GIPC1 GIPC PDZ domain containing family member 1 in Bos taurus

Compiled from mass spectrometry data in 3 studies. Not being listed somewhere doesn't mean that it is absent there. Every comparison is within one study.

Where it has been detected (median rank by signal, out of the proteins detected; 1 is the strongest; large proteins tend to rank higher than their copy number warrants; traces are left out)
- rumen epithelium — rank 1200 of 3000 (1 study)
- kidney — rank 2600 of 5200 (1 study)
- granulosa cells — rank 2500 of 4100 (1 study)